Macaca mulatta YIPF3, Protein YIPF3

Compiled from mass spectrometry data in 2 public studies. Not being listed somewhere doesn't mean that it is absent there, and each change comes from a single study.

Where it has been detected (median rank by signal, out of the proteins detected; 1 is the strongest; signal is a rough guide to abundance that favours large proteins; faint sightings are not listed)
- thyroid gland: #1300 of 5000 (1 study)
- pancreas: #1700 of 5300 (1 study)
- pituitary gland: #2100 of 7200 (1 study)
- stomach: #2400 of 6600 (1 study)
- adrenal gland: #2800 of 7100 (1 study)
- cecum: #3000 of 6500 (1 study)
- kidney: #3200 of 5900 (1 study)
- duodenum: #3600 of 5900 (1 study)
- ileocecum: #3500 of 5300 (1 study)

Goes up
- gestation day 135 vs day 110 [albumin-depleted amniotic fluid from pregnant rhesus macaques]: 1.5x (n=7)